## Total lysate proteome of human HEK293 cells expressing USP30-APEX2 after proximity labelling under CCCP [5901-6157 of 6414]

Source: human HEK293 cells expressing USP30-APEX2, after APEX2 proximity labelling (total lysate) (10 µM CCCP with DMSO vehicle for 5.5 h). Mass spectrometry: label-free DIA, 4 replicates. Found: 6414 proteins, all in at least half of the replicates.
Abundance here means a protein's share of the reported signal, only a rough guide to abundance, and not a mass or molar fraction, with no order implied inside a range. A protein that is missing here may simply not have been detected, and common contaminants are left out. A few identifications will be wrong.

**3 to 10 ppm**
Symbol	Protein
ACADL	Long-chain specific acyl-CoA dehydrogenase, mitochondrial
ACOX3	Peroxisomal acyl-coenzyme A oxidase 3
ADAP1	Arf-GAP with dual PH domain-containing protein 1
AFTPH	Aftiphilin
AGTPBP1	Cytosolic carboxypeptidase 1
ALKBH3	Alpha-ketoglutarate-dependent dioxygenase alkB homolog 3
ALMS1	Centrosome-associated protein ALMS1
AMBRA1	Activating molecule in BECN1-regulated autophagy protein 1
AMOTL1	Angiomotin-like protein 1
ANKDD1A	Ankyrin repeat and death domain-containing protein 1A
ANKRD11	Ankyrin repeat domain-containing protein 11
ANKRD35	Ankyrin repeat domain-containing protein 35
ANKS3	Ankyrin repeat and SAM domain-containing protein 3
AP3M2	AP-3 complex subunit mu-2
AP4B1	AP-4 complex subunit beta-1
AP4M1	AP-4 complex subunit mu-1
APOE	Apolipoprotein E
ARHGAP10	Rho GTPase-activating protein 10
ARHGAP32	Rho GTPase-activating protein 32
ARHGEF5	Rho guanine nucleotide exchange factor 5
ARSK	Arylsulfatase K
ATPAF2	ATP synthase mitochondrial F1 complex assembly factor 2
B4GALT7	Beta-1,4-galactosyltransferase 7
BANP	Protein BANP
BCAM	Basal cell adhesion molecule
BCL9	B-cell CLL/lymphoma 9 protein
BRD9	Bromodomain-containing protein 9
BRPF3	Bromodomain and PHD finger-containing protein 3
BTRC	F-box/WD repeat-containing protein 1A
C2orf69	Mitochondrial protein C2orf69
CABIN1	Calcineurin-binding protein cabin-1
CAPG	Macrophage-capping protein
CCDC186	Coiled-coil domain-containing protein 186
CCDC32	Coiled-coil domain-containing protein 32
CCDC71L	Coiled-coil domain-containing protein 71L
CCNQ	Cyclin-Q
CD320	CD320 antigen
CD9	CD9 antigen
CDC7	Cell division cycle 7-related protein kinase
CEP112	Centrosomal protein of 112 kDa
CEP192	Centrosomal protein of 192 kDa
CEP20	Centrosomal protein 20
CEP350	Centrosome-associated protein 350
CEP83	Centrosomal protein of 83 kDa
CFAP97	Cilia- and flagella-associated protein 97
CHST14	Carbohydrate sulfotransferase 14
CLEC16A	Protein CLEC16A
CLN3	Battenin
CLU	Clusterin
CLYBL	Citramalyl-CoA lyase, mitochondrial
CNNM4	Metal transporter CNNM4
CNTN1	Contactin-1
CRACD	Capping protein-inhibiting regulator of actin dynamics
CRELD1	Protein disulfide isomerase CRELD1
CRMP1	Dihydropyrimidinase-related protein 1
CTSH	Pro-cathepsin H
DAPK3	Death-associated protein kinase 3
DCBLD2	Discoidin, CUB and LCCL domain-containing protein 2
DCLK2	Serine/threonine-protein kinase DCLK2
DDIT3	DNA damage-inducible transcript 3 protein
DDX31	ATP-dependent DNA helicase DDX31
DECR2	Peroxisomal 2,4-dienoyl-CoA reductase [(3E)-enoyl-CoA-producing]
DHX32	Putative pre-mRNA-splicing factor ATP-dependent RNA helicase DHX32
DLGAP4	Disks large-associated protein 4
DPY19L3	Protein C-mannosyl-transferase DPY19L3
EBF3/EBF1	Transcription factor COE3
EFHD1	EF-hand domain-containing protein D1
EFR3B	Protein EFR3 homolog B
EIF2AK3	Eukaryotic translation initiation factor 2-alpha kinase 3
ELF2	ETS-related transcription factor Elf-2
EML3	Echinoderm microtubule-associated protein-like 3
ERICH1	Glutamate-rich protein 1
EXO1	Exonuclease 1
FAM111B	Serine protease FAM111B
FAM234A	Protein FAM234A
FAM76A	Protein FAM76A
FAM98C	Protein FAM98C
FANCG	Fanconi anemia group G protein
FASTKD1	FAST kinase domain-containing protein 1, mitochondrial
FBXO21	F-box only protein 21
FBXO4	F-box only protein 4
FCGRT	IgG receptor FcRn large subunit p51
FCHSD2	F-BAR and double SH3 domains protein 2
FIG4	Polyphosphoinositide phosphatase
FIRRM	FIGNL1-interacting regulator of recombination and mitosis
FKBP14	Peptidyl-prolyl cis-trans isomerase FKBP14
FLCN	Folliculin
FOXJ2	Forkhead box protein J2
FOXO3B/ZNF286B	Forkhead box protein O3B
FREM2	FRAS1-related extracellular matrix protein 2
FZD2	Frizzled-2
GEN1	Flap endonuclease GEN homolog 1
GJA1	Gap junction alpha-1 protein
GLI3	Transcriptional activator GLI3
GOLIM4	Golgi integral membrane protein 4
GPAT3	Glycerol-3-phosphate acyltransferase 3
GYG2	Glycogenin-2
HACE1	E3 ubiquitin-protein ligase HACE1
HECA	Headcase protein homolog
HERPUD1	Homocysteine-responsive endoplasmic reticulum-resident ubiquitin-like domain member 1 protein
HIC2	Hypermethylated in cancer 2 protein
HOXD13	Homeobox protein Hox-D13
HPS3	BLOC-2 complex member HPS3
HYI	Putative hydroxypyruvate isomerase
ID4	DNA-binding protein inhibitor ID-4
IFITM1/IFITM3/IFITM2	Interferon-induced transmembrane protein 1
IFT46	Intraflagellar transport protein 46 homolog
ITFG2	KICSTOR complex protein ITFG2
ITK	Tyrosine-protein kinase ITK/TSK
JMJD1C	Probable JmjC domain-containing histone demethylation protein 2C
JPH1	Junctophilin-1
KBTBD11	Kelch repeat and BTB domain-containing protein 11
KBTBD4	Kelch repeat and BTB domain-containing protein 4
KCTD10	BTB/POZ domain-containing adapter for CUL3-mediated RhoA degradation protein 3
KCTD18	BTB/POZ domain-containing protein KCTD18
KDM4B	Lysine-specific demethylase 4B
KLC3	Kinesin light chain 3
KLHL7	Kelch-like protein 7
KRTCAP2	Dolichyl-diphosphooligosaccharide--protein glycosyltransferase subunit KCP2
LAMA4	Laminin subunit alpha-4
LARP1B	La-related protein 1B
LIMCH1	LIM and calponin homology domains-containing protein 1
LPGAT1	Acyl-CoA:lysophosphatidylglycerol acyltransferase 1
LRRC14	Leucine-rich repeat-containing protein 14
MAN1B1	Endoplasmic reticulum mannosyl-oligosaccharide 1,2-alpha-mannosidase
MAN2C1	Alpha-mannosidase 2C1
MAP4K3	Mitogen-activated protein kinase kinase kinase kinase 3
MAPKAPK5	MAP kinase-activated protein kinase 5
MCRS1	Microspherule protein 1
MED11	Mediator of RNA polymerase II transcription subunit 11
MED22	Mediator of RNA polymerase II transcription subunit 22
MEF2D	Myocyte-specific enhancer factor 2D
MET	Hepatocyte growth factor receptor
MEX3B	RNA-binding protein MEX3B
MEX3D	RNA-binding protein MEX3D
MICAL1	[F-actin]-monooxygenase MICAL1
MMACHC	Cyanocobalamin reductase / alkylcobalamin dealkylase
MSRB3	Methionine-R-sulfoxide reductase B3
MT-ATP8	ATP synthase F(0) complex subunit 8
MYBL2	Myb-related protein B
MYO19	Unconventional myosin-XIX
N4BP2	NEDD4-binding protein 2
NAA80	N-alpha-acetyltransferase 80
NEIL2	Endonuclease 8-like 2
NFX1	Transcriptional repressor NF-X1
NRP1	Neuropilin-1
NSD1	Histone-lysine N-methyltransferase, H3 lysine-36 specific
NYNRIN	Protein NYNRIN
P3H2	Prolyl 3-hydroxylase 2
P4HTM	Transmembrane prolyl 4-hydroxylase
PAFAH2	Platelet-activating factor acetylhydrolase 2, cytoplasmic
PAPOLG	Poly(A) polymerase gamma
PARP9	Protein mono-ADP-ribosyltransferase PARP9
PBLD	Phenazine biosynthesis-like domain-containing protein
PCDH9	Protocadherin-9
PCDHGA7	Protocadherin gamma-A7
PCGF5	Polycomb group RING finger protein 5
PCGF6	Polycomb group RING finger protein 6
PDE1B	Dual specificity calcium/calmodulin-dependent 3',5'-cyclic nucleotide phosphodiesterase 1B
PEX26	Peroxisome assembly protein 26
PIGN	GPI ethanolamine phosphate transferase 1
PINK1	Serine/threonine-protein kinase PINK1, mitochondrial
PJA2	E3 ubiquitin-protein ligase Praja-2
PKIG	cAMP-dependent protein kinase inhibitor gamma
PKN3	Serine/threonine-protein kinase N3
PLEC	Plectin
POGK	Pogo transposable element with KRAB domain
POLL	DNA polymerase lambda
POLR2M	DNA-directed RNA polymerase II subunit GRINL1A, isoforms 4/5
PPM1E	Protein phosphatase 1E
PSD3	PH and SEC7 domain-containing protein 3
PTCD2	Pentatricopeptide repeat-containing protein 2, mitochondrial
R3HDM1	R3H domain-containing protein 1
RASSF7	Ras association domain-containing protein 7
RBIS	Ribosomal biogenesis factor
RBL1	Retinoblastoma-like protein 1
RBPMS2	RNA-binding protein with multiple splicing 2
RIC1	Guanine nucleotide exchange factor subunit RIC1
RMI1	RecQ-mediated genome instability protein 1
RNASEL	2-5A-dependent ribonuclease
RNF170	E3 ubiquitin-protein ligase RNF170
RPS26P11	Putative ribosomal protein eS26-like
RRN3	RNA polymerase I-specific transcription initiation factor RRN3
RSAD1	Radical S-adenosyl methionine domain-containing protein 1, mitochondrial
RTTN	Rotatin
RUNX1	Runt-related transcription factor 1
RYBP	RING1 and YY1-binding protein
SCAI	Protein SCAI
SCYL3	Protein-associating with the carboxyl-terminal domain of ezrin
SDF4	45 kDa calcium-binding protein
SETX	Probable helicase senataxin
SHB	SH2 domain-containing adapter protein B
SIK2	Serine/threonine-protein kinase SIK2
SIMC1	SUMO-interacting motif-containing protein 1
SLC16A2	Monocarboxylate transporter 8
SLC19A2	Thiamine transporter 1
SLC30A5	Proton-coupled zinc antiporter SLC30A5
SLC41A3	Solute carrier family 41 member 3
SLC44A2	Choline transporter-like protein 2
SLC6A9	Sodium- and chloride-dependent glycine transporter 1
SLC9A1	Sodium/hydrogen exchanger 1
SMAD1	Mothers against decapentaplegic homolog 1
SMARCD3	SWI/SNF-related matrix-associated actin-dependent regulator of chromatin subfamily D member 3
SNAPC4	snRNA-activating protein complex subunit 4
SNX8	Sorting nexin-8
SOX5	Transcription factor SOX-5
SP2	Transcription factor Sp2
SPECC1	Cytospin-B
SPINT2	Kunitz-type protease inhibitor 2
STXBP5	Syntaxin-binding protein 5
SUV39H1	Histone-lysine N-methyltransferase SUV39H1
SYNE1	Nesprin-1
TACC2	Transforming acidic coiled-coil-containing protein 2
TAF3	Transcription initiation factor TFIID subunit 3
TCF12	Transcription factor 12
TGFBR1	TGF-beta receptor type-1
TLN2	Talin-2
TMEM102	Transmembrane protein 102
TMEM223	Transmembrane protein 223
TMEM237	Transmembrane protein 237
TMEM259	Membralin
TMPRSS11D/ARAP2	Transmembrane protease serine 11D
TRAF3	TNF receptor-associated factor 3
TRAF7	E3 ubiquitin-protein ligase TRAF7
TRIB3	Tribbles homolog 3
TRIM2	Tripartite motif-containing protein 2
TRMT10A	tRNA methyltransferase 10 homolog A
TRMT61B	tRNA (adenine(58)-N(1))-methyltransferase, mitochondrial
TTC12	Tetratricopeptide repeat protein 12
TTC39A	Tetratricopeptide repeat protein 39A
TUBGCP5	Gamma-tubulin complex component 5
TUFT1	Tuftelin
TUT1	Speckle targeted PIP5K1A-regulated poly(A) polymerase
UAP1L1	UDP-N-acetylhexosamine pyrophosphorylase-like protein 1
UQCC4	Ubiquinol-cytochrome c reductase complex assembly factor 4
URM1	Ubiquitin-related modifier 1
USP33	Ubiquitin carboxyl-terminal hydrolase 33
VPS37A	Vacuolar protein sorting-associated protein 37A
WASHC2C	WASH complex subunit 2C
WDR19	WD repeat-containing protein 19
WWP1	NEDD4-like E3 ubiquitin-protein ligase WWP1
ZBTB11	Zinc finger and BTB domain-containing protein 11
ZDBF2	DBF4-type zinc finger-containing protein 2
ZDHHC3	Palmitoyltransferase ZDHHC3
ZFAND2B	AN1-type zinc finger protein 2B
ZNF182/ZNF268	Zinc finger protein 182
ZNF217	Zinc finger protein 217
ZNF275	Zinc finger protein 275
ZNF292	Zinc finger protein 292
ZNF316	Zinc finger protein 316
ZNF48	Zinc finger protein 48
ZNF507	Zinc finger protein 507
ZNF511	Zinc finger protein 511
ZNF574	Zinc finger protein 574
ZNF581	Zinc finger protein 581
ZNF618	Zinc finger protein 618
ZNRF2	E3 ubiquitin-protein ligase ZNRF2